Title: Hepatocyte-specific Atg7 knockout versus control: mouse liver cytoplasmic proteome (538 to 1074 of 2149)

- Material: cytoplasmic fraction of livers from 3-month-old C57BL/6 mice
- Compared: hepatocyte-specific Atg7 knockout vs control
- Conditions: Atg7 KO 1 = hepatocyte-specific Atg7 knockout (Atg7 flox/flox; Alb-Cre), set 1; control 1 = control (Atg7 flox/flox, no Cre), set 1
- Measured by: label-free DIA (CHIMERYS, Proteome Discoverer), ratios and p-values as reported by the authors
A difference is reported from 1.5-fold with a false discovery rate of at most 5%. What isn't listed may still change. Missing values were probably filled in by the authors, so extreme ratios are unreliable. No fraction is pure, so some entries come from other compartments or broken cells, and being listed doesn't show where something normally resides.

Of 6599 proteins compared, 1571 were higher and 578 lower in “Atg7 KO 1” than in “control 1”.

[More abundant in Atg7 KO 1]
- Tnip1 — 6.2x
- Cybc1 — 6.2x
- Smc4 — 6.1x
- Elp5 — 6.1x
- Sfpq — 6.1x
- Psmb10 — 6.1x
- H4c1 — 6.1x
- Uprt — 6.1x
- Rbm43 — 6.1x
- Styk1 — 6x
- Parp10 — 6x
- Tusc3 — 6x
- Gmip — 6x
- Mvp — 5.9x
- Twf2 — 5.9x
- Stk39 — 5.9x
- Tor3a — 5.9x
- Fhl2 — 5.9x
- Rrp1b — 5.9x
- Gsr — 5.8x
- C1qc — 5.8x
- Hip1 — 5.8x
- Tep1 — 5.8x
- Eogt — 5.8x
- App — 5.8x
- Rab27b — 5.8x
- Gas6 — 5.8x
- Herc6 — 5.8x
- Pofut2 — 5.8x
- Coro1a — 5.7x
- Traf2 — 5.7x
- Tmem230 — 5.7x
- Prune1 — 5.7x
- Pkm — 5.7x
- Rbms2 — 5.7x
- Dph1 — 5.7x
- Ghdc — 5.7x
- Klhl24 — 5.7x
- Apom — 5.7x
- Serpina10 — 5.7x
- Uxs1 — 5.7x
- Elapor1 — 5.6x
- Lgals3 — 5.6x
- B3galnt2 — 5.6x
- Vezt — 5.6x
- Fbxo7 — 5.6x
- Dhx58 — 5.5x
- Myh10 — 5.5x
- Dcn — 5.5x
- Cdc23 — 5.5x
- Abcb1a — 5.5x
- Aida — 5.5x
- Crtc3 — 5.5x
- Lum — 5.5x
- Vil1 — 5.5x
- Naa80 — 5.5x
- Samd4a — 5.5x
- Pygm — 5.4x
- Gltp — 5.4x
- Plod3 — 5.4x
- Gramd4 — 5.4x
- Cbl — 5.4x
- Slc5a1 — 5.4x
- Abcc1 — 5.4x
- Fam177a1 — 5.4x
- Itgam — 5.4x
- Strbp — 5.4x
- Ric1 — 5.4x
- Ehbp1l1 — 5.3x
- Wdr44 — 5.3x
- Arel1 — 5.3x
- Mcl1 — 5.3x
- Sumf2 — 5.3x
- Acox2 — 5.3x
- Plekhm2 — 5.3x
- Nt5c3b — 5.3x
- Slc6a9 — 5.3x
- Ermp1 — 5.3x
- Slc7a8 — 5.3x
- Syngr1 — 5.3x
- Poglut3 — 5.3x
- Ubl7 — 5.3x
- Cyth4 — 5.3x
- P3h1 — 5.3x
- Mospd3 — 5.3x
- Tagln — 5.2x
- C1qb — 5.2x
- Nol3 — 5.2x
- Serpina7 — 5.2x
- Gss — 5.2x
- Glipr2 — 5.2x
- Rcn3 — 5.2x
- Gls — 5.2x
- Rabepk — 5.2x
- Txnrd1 — 5.2x
- Cetn3 — 5.2x
- Oga — 5.2x
- Ifih1 — 5.1x
- Rcn2 — 5.1x
- Ikbip — 5.1x
- Q9CRC3 (UPF0235 protein C15orf40 homolog) — 5.1x
- Ndc1 — 5.1x
- Hs2st1 — 5.1x
- Pak1 — 5.1x
- Xaf1 — 5.1x
- Atp2b2 — 5.1x
- Sdcbp — 5.1x
- Cdh1 — 5x
- Aprt — 5x
- Rragd — 5x
- Fblim1 — 5x
- Fibp — 5x
- Flt4 — 5x
- Gstm2 — 5x
- Mgat5 — 5x
- Wwox — 5x
- Usp18 — 5x
- Fip1l1 — 5x
- Tpd52 — 5x
- Nme7 — 5x
- Bcat2 — 5x
- Cdk1 — 5x
- Mad2l1 — 4.9x
- Vat1 — 4.9x
- Casp1 — 4.9x
- Anxa2 — 4.9x
- Hprt1 — 4.9x
- Bcam — 4.9x
- Clu — 4.9x
- Arhgef5 — 4.9x
- Ap1s2 — 4.9x
- Tor1b — 4.9x
- Pofut1 — 4.9x
- Slc37a2 — 4.9x
- Tagln2 — 4.9x
- Agps — 4.8x
- Myo9b — 4.8x
- Bscl2 — 4.8x
- Fyb2 — 4.8x
- Uckl1 — 4.8x
- Elmo1 — 4.8x
- Pea15 — 4.8x
- Psmb9 — 4.8x
- Pigo — 4.8x
- Cers6 — 4.8x
- Trafd1 — 4.8x
- Sppl2a — 4.8x
- Acot9 — 4.7x
- Vill — 4.7x
- H2-Eb1 — 4.7x
- Dck — 4.7x
- Atg4a — 4.7x
- Poglut1 — 4.7x
- Cds2 — 4.6x
- Maoa — 4.6x
- Jmjd7 — 4.6x
- Sash3 — 4.6x
- Ckb — 4.6x
- Sfxn3 — 4.6x
- Srsf9 — 4.6x
- Lpxn — 4.6x
- Tpst2 — 4.6x
- Sowahc — 4.6x
- Csad — 4.6x
- Kif16b — 4.6x
- Tfrc — 4.6x
- Arhgap18 — 4.6x
- Tdrp — 4.6x
- Rbm3 — 4.6x
- Atp5if1 — 4.6x
- Pfn2 — 4.6x
- Pex2 — 4.6x
- Tlr9 — 4.6x
- Gsdme — 4.5x
- Msrb3 — 4.5x
- Trex1 — 4.5x
- Ikbkg — 4.5x
- Gsta4 — 4.5x
- Nedd4l — 4.5x
- Acox3 — 4.5x
- Atl1 — 4.5x
- Aaas — 4.5x
- Anxa1 — 4.5x
- Fbln1 — 4.5x
- Prex1 — 4.5x
- Irgq — 4.5x
- Bloc1s4 — 4.4x
- Gsta1 — 4.4x
- Rbp1 — 4.4x
- Usp20 — 4.4x
- Gnl3 — 4.4x
- Samd9l — 4.4x
- Akr1b1 — 4.4x
- Iqgap1 — 4.4x
- B3GNT2 — 4.4x
- Ifi44 — 4.4x
- Ubac2 — 4.4x
- Pi4k2b — 4.4x
- Arhgap1 — 4.3x
- Nsmaf — 4.3x
- Ifit3 — 4.3x
- Ilrun — 4.3x
- Hnrnpc — 4.3x
- Ptpre — 4.3x
- Pdlim7 — 4.3x
- Itga8 — 4.3x
- Tnfaip8l2 — 4.3x
- Eif2ak4 — 4.3x
- Csrp1 — 4.3x
- Nckap1l — 4.3x
- Parp16 — 4.3x
- Plek — 4.2x
- Inpp5d — 4.2x
- Tbc1d20 — 4.2x
- Thop1 — 4.2x
- Agrn — 4.2x
- Ubap1 — 4.2x
- Rnf213 — 4.2x
- Mapk3 — 4.2x
- Cep170b — 4.2x
- Anxa3 — 4.2x
- Dtnbp1 — 4.1x
- Ggps1 — 4.1x
- Tor1a — 4.1x
- Ptprc — 4.1x
- Ces1 — 4.1x
- Stx3 — 4.1x
- Bicc1 — 4.1x
- Lamc1 — 4.1x
- Was — 4.1x
- Sh3pxd2b — 4.1x
- Src — 4.1x
- Psph — 4.1x
- Flna — 4.1x
- Ube2o — 4.1x
- Abhd12 — 4.1x
- Pawr — 4.1x
- Fkbp11 — 4x
- Fam241a — 4x
- Pfdn1 — 4x
- Nhsl3 — 4x
- Gclc — 4x
- Carmil1 — 4x
- Dapk2 — 4x
- Prkaca — 4x
- Slc15a3 — 4x
- H2-Q8 — 4x
- Nfkb2 — 4x
- Ampd3 — 4x
- Smcr8 — 4x
- Eml1 — 4x
- Rab34 — 4x
- Ap3s1 — 3.9x
- Tmem82 — 3.9x
- Impact — 3.9x
- Rnf135 — 3.9x
- Gtf2a1 — 3.9x
- Vim — 3.9x
- Pltp — 3.9x
- Tapbpl — 3.9x
- Dipk1a — 3.9x
- Spint1 — 3.9x
- Lnpep — 3.9x
- Arhgap27 — 3.9x
- Pgrmc1 — 3.9x
- Epg5 — 3.8x
- Cib1 — 3.8x
- Dgkz — 3.8x

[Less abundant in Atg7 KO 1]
- Slc25a16 — 2.3x
- Dlg1 — 2.3x
- Atp5mg — 2.3x
- Bco2 — 2.2x
- Atp5pd — 2.2x
- Gba1 — 2.2x
- Slc25a46 — 2.2x
- Stab2 — 2.2x
- Rhot2 — 2.2x
- Aadat — 2.2x
- Uroc1 — 2.2x
- Ugt2a3 — 2.2x
- Eva1a — 2.2x
- Ido2 — 2.2x
- Hmgb1 — 2.2x
- Aacs — 2.2x
- Pigr — 2.2x
- Gls2 — 2.2x
- Atp5po — 2.2x
- Pard3 — 2.2x
- Tfam — 2.2x
- Cyc1 — 2.2x
- Ptdss1 — 2.2x
- Acy1 — 2.2x
- Atp5f1b — 2.2x
- Bhmt — 2.2x
- Neu1 — 2.2x
- Atp5f1a — 2.2x
- Timm21 — 2.2x
- Tomm70 — 2.2x
- Tmem214 — 2.2x
- Adhfe1 — 2.2x
- Synj2bp — 2.2x
- Coq8a — 2.2x
- Gcat — 2.2x
- Aldh4a1 — 2.2x
- Triobp — 2.1x
- Nmnat3 — 2.1x
- Dhodh — 2.1x
- Immp1l — 2.1x
- Etfdh — 2.1x
- Atp5me — 2.1x
- Abat — 2.1x
- Slc25a44 — 2.1x
- Uqcrb — 2.1x
- Romo1 — 2.1x
- Elovl5 — 2.1x
- Aass — 2.1x
- Yme1l1 — 2.1x
- Tmem9 — 2.1x
- Dhtkd1 — 2.1x
- Parl — 2.1x
- Gstz1 — 2.1x
- Hdhd3 — 2.1x
- Mt-Cyb — 2.1x
- Mocs2 — 2.1x
- Agmat — 2x
- Hbs1l — 2x
- Fgb — 2x
- Phka2 — 2x
- Tmem177 — 2x
- Slc25a23 — 2x
- Adk — 2x
- Adcy9 — 2x
- Cutc — 2x
- Cpox — 2x
- Uqcrfs1 — 2x
- Ssr3 — 2x
- Qdpr — 2x
- Mpst — 2x
- Uqcrc1 — 2x
- Dcxr — 2x
- Fgf1 — 2x
- Phkg2 — 2x
- Fggy — 2x
- Clec2d — 2x
- Kiaa1671 — 2x
- Isoc2a — 2x
- Ecsit — 2x
- Pnpla8 — 2x
- Eci2 — 2x
- Amdhd1 — 2x
- Gaa — 2x
- Fahd1 — 2x
- Pank1 — 2x
- Aldh6a1 — 2x
- Itpr1 — 1.9x
- Ibtk — 1.9x
- Clpx — 1.9x
- Bdh1 — 1.9x
- Trim14 — 1.9x
- Uqcrc2 — 1.9x
- Ca8 — 1.9x
- Mocs1 — 1.9x
- Stradb — 1.9x
- Prcp — 1.9x
- Cd302 — 1.9x
- Cpt1a — 1.9x
- Surf1 — 1.9x
- Phb2 — 1.9x
- Uqcr10 — 1.9x
- Amt — 1.9x
- Snd1 — 1.9x
- Slc25a10 — 1.9x
- Cisd1 — 1.9x
- Gchfr — 1.9x
- Ssr1 — 1.9x
- Epb41 — 1.9x
- Apoc4 — 1.9x
- Dera — 1.9x
- Pbld1 — 1.9x
- Septin2 — 1.9x
- Mrpl58 — 1.9x
- Hmgcs1 — 1.9x
- Arl6ip4 — 1.9x
- Mrps14 — 1.9x
- Abhd14b — 1.9x
- Asl — 1.9x
- Mtarc2 — 1.9x
- Grb7 — 1.9x
- Hadh — 1.9x
- Mccc2 — 1.8x
- Pid1 — 1.8x
- Slc25a20 — 1.8x
- Slc25a22 — 1.8x
- Ak2 — 1.8x
- Mtarc1 — 1.8x
- Mtfr1l — 1.8x
- Etfb — 1.8x
- St3gal1 — 1.8x
- Q9CYS6 (Uncharacterized protein C2orf72 homolog) — 1.8x
- Mrpl41 — 1.8x
- Lrp1 — 1.8x
- Cyp27a1 — 1.8x
- Afg3l1 — 1.8x
- Uqcrq — 1.8x
- Rmnd1 — 1.8x
- Dis3l2 — 1.8x
- Acy3 — 1.8x
- Opa1 — 1.8x
- Cmbl — 1.8x
- Ak4 — 1.8x
- Ssr4 — 1.8x
- Etfa — 1.8x
- Hmgb3 — 1.8x
- Endog — 1.8x
- Nqo2 — 1.8x
- Gda — 1.8x
- Aldh2 — 1.8x
- Aldh9a1 — 1.8x
- Mrpl44 — 1.8x
- Ociad1 — 1.8x
- Xpnpep3 — 1.8x
- Sdhb — 1.8x
- Shmt2 — 1.8x
- S100a13 — 1.8x
- Sfxn1 — 1.8x
- Mrpl50 — 1.8x
- Stxbp3 — 1.7x
- Sephs2 — 1.7x
- Hdlbp — 1.7x
- Acadl — 1.7x
- Pam16 — 1.7x
- Rab43 — 1.7x
- Ak3 — 1.7x
- Sdhd — 1.7x
- Mccc1 — 1.7x
- Phb1 — 1.7x
- Slc25a32 — 1.7x
- Fkbp3 — 1.7x
- Ehd3 — 1.7x
- Mrpl38 — 1.7x
- Ndrg2 — 1.7x
- Ttc38 — 1.7x
- Tpd52l1 — 1.7x
- Mtx1 — 1.7x
- Apob — 1.7x
- Sod1 — 1.7x
- Fah — 1.7x
- Atp1b1 — 1.7x
- Ndufv2 — 1.7x
- Abcc2 — 1.7x
- Sdhc — 1.7x
- Slc25a11 — 1.7x
- Spast — 1.7x
- Otc — 1.7x
- Hagh — 1.7x
- Mtco1 — 1.7x
- Mrps7 — 1.7x
- Arf6 — 1.7x
- Ndufa12 — 1.7x
- Fcgrt — 1.7x
- Lactb2 — 1.7x
- Mrps33 — 1.7x
- Gpx1 — 1.6x
- Mmaa — 1.6x
- Abcb8 — 1.6x
- Epn1 — 1.6x
- Slc25a1 — 1.6x
- Tram1 — 1.6x
- Sntb1 — 1.6x
- Ndufa2 — 1.6x
- Acot7 — 1.6x
- Bphl — 1.6x
- Acat1 — 1.6x
- Cyp4f14 — 1.6x
- Ndufs7 — 1.6x
- Pdia5 — 1.6x
- Mrpl1 — 1.6x
- Septin7 — 1.6x
- Cpt2 — 1.6x
- Dhdh — 1.6x
- Them4 — 1.6x
- Aars1 — 1.6x
- Cox5a — 1.6x
- Znf598 — 1.6x
- Gcsh — 1.6x
- Rpl8 — 1.6x
- Ndufb10 — 1.6x
- Mrps21 — 1.6x
- Memo1 — 1.6x
- Urod — 1.6x
- Cox20 — 1.6x
- Ndufb9 — 1.6x
- Hsd17b10 — 1.6x
- Acadvl — 1.6x
- Myo1b — 1.6x
- Mbl1 — 1.6x
- Aldh16a1 — 1.6x
- Pals2 — 1.6x
- Ddt — 1.6x
- Pcca — 1.6x
- Hras — 1.6x
- Mrpl21 — 1.6x
- Decr1 — 1.6x
- Aldh8a1 — 1.6x
- Cox4i1 — 1.6x
- Ndufb5 — 1.6x
- Atp1a1 — 1.6x
- Mavs — 1.6x
- Ndufs2 — 1.6x
- Eci1 — 1.6x
- Sec61a1 — 1.6x
- Scarb2 — 1.6x
- Mrps34 — 1.6x
- Pygl — 1.6x
- Rpl18a — 1.6x
- Opa3 — 1.6x
- Tbrg4 — 1.6x
- Taco1 — 1.6x
- Fbp1 — 1.6x
- Abcf3 — 1.6x
- Gcn1 — 1.6x
- Pccb — 1.6x
- Klkb1 — 1.6x
- Sdha — 1.6x
- Acsm1 — 1.6x
- Echs1 — 1.6x
- Rpl18 — 1.6x
- Ndufs3 — 1.6x
- Ndufs1 — 1.6x
- Cluh — 1.6x
- Rpl27 — 1.6x
- Gckr — 1.6x
- Iah1 — 1.6x
- Mrps9 — 1.6x
- Ndufc2 — 1.6x
- Shoc2 — 1.6x
- Mrpl32 — 1.6x